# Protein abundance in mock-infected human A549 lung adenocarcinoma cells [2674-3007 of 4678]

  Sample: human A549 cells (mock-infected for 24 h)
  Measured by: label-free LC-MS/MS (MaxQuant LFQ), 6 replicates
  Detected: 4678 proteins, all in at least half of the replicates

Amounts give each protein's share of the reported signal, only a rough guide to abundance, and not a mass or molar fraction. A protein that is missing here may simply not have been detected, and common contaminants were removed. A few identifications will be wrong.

Gene	Abundance (ppm)	Found in
ARHGAP18	31	6/6
CENPF	31	6/6
COG5	31	6/6
BAAT	31	6/6
CCNT1	31	6/6
HEBP2	31	6/6
DNAJC3	31	6/6
DAPK1	31	5/6
USP3	31	6/6
CTSC	31	6/6
MLH1	31	6/6
NRP2	31	6/6
YTHDC2	31	6/6
FGF2	31	6/6
LAMA5	31	6/6
PAIP1	31	6/6
GTF2E2	31	6/6
NELFA	31	6/6
HARS2	31	6/6
CDK12	30	6/6
DNAAF10	30	6/6
NUP43	30	6/6
ARRB1	30	6/6
UPF2	30	6/6
CIAO2B	30	6/6
LUC7L	30	6/6
LSM14A	30	6/6
DUS2	30	6/6
AAR2	30	6/6
GEMIN6	30	6/6
RBM19	30	6/6
HCCS	30	6/6
AKAP1	30	6/6
PEF1	30	6/6
PAXX	30	6/6
PIK3R4	30	6/6
FAF1	30	6/6
NDUFB5	30	6/6
TTC4	30	6/6
ATP6V1D	30	6/6
UBE2R2	30	6/6
COG4	30	6/6
GPRC5A	30	6/6
IGF2R	30	6/6
DCUN1D5	30	6/6
HEXA	30	6/6
CD38	30	6/6
CD2BP2	30	6/6
DAG1	30	6/6
TCAF1	30	6/6
POLA2	30	6/6
CDC16	29	6/6
ARGLU1	29	6/6
TCF25	29	6/6
BPTF	29	6/6
NUP58	29	6/6
OSBPL8	29	6/6
COMMD1	29	6/6
DCK	29	6/6
PCLAF	29	6/6
FAM83H	29	6/6
GMPPA	29	6/6
DYNLL1	29	6/6
GNPAT	29	6/6
BUD31	29	6/6
WDR74	29	6/6
DHX32	29	6/6
CHCHD4	29	6/6
RBM15	29	6/6
GTF3C2	29	6/6
AGL	29	6/6
TOR1B	29	6/6
GULP1	29	6/6
MICU1	29	6/6
NME3	29	6/6
CHCHD2	29	4/6
FANCD2	29	6/6
PHKA1	29	6/6
DIAPH2	29	6/6
MRPS17	29	6/6
TRIP11	29	6/6
LYPLA2	29	6/6
MAP2K4	29	6/6
SNX9	29	6/6
SUZ12	29	6/6
EIF2D	29	6/6
RABGAP1	29	6/6
MED15	29	6/6
SYNPO	29	6/6
XRCC4	29	6/6
CHAF1B	29	6/6
YIPF5	29	6/6
RBM22	28	6/6
ARSL	28	6/6
THOC6	28	6/6
ABRAXAS2	28	6/6
RNF2	28	6/6
TMED2	28	6/6
PHKB	28	6/6
STK38	28	6/6
METTL1	28	6/6
SAP30BP	28	6/6
GINS3	28	6/6
RBM34	28	6/6
IQGAP2	28	6/6
ISCU	28	6/6
SHOC2	28	6/6
GSTZ1	28	6/6
COQ8B	28	6/6
MMGT1	28	6/6
RBPMS	28	6/6
RMDN2	28	4/6
MLLT11	28	6/6
SEC24D	28	6/6
DIP2B	28	6/6
SDSL	28	6/6
TRIOBP	28	6/6
TBK1	28	6/6
ALG5	28	6/6
SNAP23	28	6/6
MAVS	28	6/6
HACD2	28	6/6
NDRG1	28	6/6
ATAD2	28	6/6
BAG5	28	6/6
POLR1G	28	6/6
GINS2	28	5/6
SENP3	28	6/6
RAB5A	27	6/6
SRFBP1	27	6/6
GAK	27	6/6
RABL6	27	6/6
RAB11FIP1	27	6/6
UTP25	27	6/6
MSTO1	27	6/6
ATP1B3	27	6/6
YIF1B	27	6/6
CNOT9	27	6/6
ASPSCR1	27	6/6
AURKB	27	6/6
THOC3	27	6/6
ALDH1A3	27	6/6
BLM	27	5/6
ORC3	27	6/6
USP24	27	6/6
TMCO1	27	6/6
ELMO1	27	6/6
FIP1L1	27	6/6
MDC1	27	6/6
FHL2	27	6/6
ARL2	27	6/6
UBASH3B	27	6/6
PHF14	27	6/6
NPEPL1	27	6/6
MTCH1	27	6/6
TTC9C	27	6/6
BTAF1	27	6/6
UBL5	27	6/6
C11orf54	27	6/6
NSRP1	27	6/6
LIMD1	27	6/6
WASL	27	6/6
LEMD3	26	6/6
DPY19L1	26	6/6
DNAJA4	26	3/6
NUB1	26	6/6
ARMC1	26	6/6
MRPL55	26	6/6
PDCD2L	26	6/6
VCPIP1	26	6/6
STK39	26	6/6
SMYD5	26	6/6
GNAI1	26	6/6
LLPH	26	6/6
UFSP2	26	6/6
PTER	26	6/6
ALDH5A1	26	6/6
SEC23B	26	6/6
KIF5A	26	3/6
AAMP	26	6/6
RPRD2	26	6/6
NDUFS6	26	6/6
EXOC8	26	6/6
MRPL18	26	6/6
IKBKG	26	6/6
NR0B1	26	6/6
METTL13	26	6/6
CWC15	26	6/6
CD99	26	6/6
LSM7	26	5/6
DYNLT1	26	6/6
MRPS18A	26	5/6
WDR73	26	6/6
RSF1	26	6/6
CWC27	26	6/6
THOC7	26	6/6
TOR1A	26	6/6
NRBP1	26	6/6
DDAH1	26	6/6
AMPD2	26	6/6
NDUFA11	26	6/6
VAMP3	26	6/6
POLR2G	26	6/6
MAPK3	26	6/6
DCUN1D1	26	6/6
JAK1	25	6/6
NIT1	25	6/6
PRCC	25	6/6
SRP19	25	6/6
SUPV3L1	25	6/6
SPTLC2	25	6/6
NDC1	25	6/6
UROD	25	6/6
SMG8	25	6/6
MCRIP1	25	6/6
TMEM70	25	6/6
LEMD2	25	6/6
MPI	25	6/6
CCDC43	25	6/6
ARL8A	25	5/6
CHMP7	25	6/6
NECTIN2	25	6/6
PPP6R1	25	6/6
SMAD2	25	6/6
VPS16	25	6/6
ADPGK	25	6/6
TBC1D15	25	6/6
UGT1A9/UGT1A10/UGT1A8	25	6/6
TBC1D9B	25	6/6
PPP2R1B	25	6/6
CERT1	25	6/6
DHX8	25	6/6
TERF2IP	25	6/6
CETN2	25	6/6
MAK16	25	6/6
SETD7	25	6/6
INTS13	25	6/6
OGFOD1	25	6/6
CSRP2	25	6/6
FAHD1	25	6/6
PPFIA1	25	6/6
NUMB	25	6/6
NFIC/NFIA	25	6/6
EXOSC8	25	6/6
MLYCD	25	6/6
DDX51	25	6/6
ANO6	25	6/6
FLYWCH2	25	6/6
RAP2C	25	6/6
LTN1	25	6/6
LTV1	25	6/6
MRPL33	25	6/6
IRF2BP1	25	6/6
RPF1	25	6/6
AK6	25	6/6
IPO11	25	6/6
RIPK1	25	6/6
MAP3K20	25	6/6
EXOSC4	25	6/6
RAB11FIP5	24	6/6
ARID2	24	6/6
POLE	24	6/6
ELP2	24	6/6
NSMCE3	24	6/6
CERS2	24	6/6
RBM38/RBM24	24	6/6
SMC6	24	6/6
RPRD1A	24	6/6
SCARB2	24	6/6
MFAP1	24	6/6
CPT2	24	6/6
MAPK14	24	6/6
AP3S1	24	6/6
TRIM26	24	6/6
BPI	24	6/6
MRPL41	24	5/6
YIF1A	24	6/6
RRAS2	24	6/6
SNX17	24	6/6
ATP2B3	24	6/6
ITCH	24	6/6
ECE1	24	6/6
UEVLD	24	6/6
GTF2E1	24	6/6
FAM114A2	24	6/6
TMA16	24	6/6
TOR4A	24	6/6
ATG7	24	6/6
WTAP	24	6/6
DCTN4	24	6/6
NELFE	24	6/6
NHERF2	24	6/6
MRPS28	24	6/6
PLD3	24	6/6
SEMA3C	24	6/6
SPATS2	24	6/6
EML1	24	6/6
SAAL1	24	5/6
CC2D1A	24	6/6
PRSS23	24	6/6
KIF13B	24	6/6
POF1B	24	6/6
CBFB	24	6/6
KIF2C	24	6/6
DENND4C	24	6/6
RTF2	24	6/6
SRA1	24	6/6
PCYT1A	24	6/6
ITGB4	24	6/6
EIF1AD	24	6/6
TPP1	23	6/6
DUSP12	23	6/6
PARVB	23	6/6
BOLA3	23	6/6
SMARCD1	23	6/6
SNX8	23	6/6
SCAF4	23	6/6
SCRN2	23	6/6
CSNK1D	23	6/6
SMG9	23	6/6
PTGFRN	23	6/6
KCTD15	23	6/6
RPA3	23	6/6
CDK4	23	6/6
PHIP	23	6/6
PTGS2	23	6/6
STRN4	23	6/6
SPART	23	6/6
C17orf75	23	6/6
HEATR3	23	6/6
GHITM	23	5/6
TP53RK	23	6/6
CAMSAP2	23	6/6
DLGAP5	23	6/6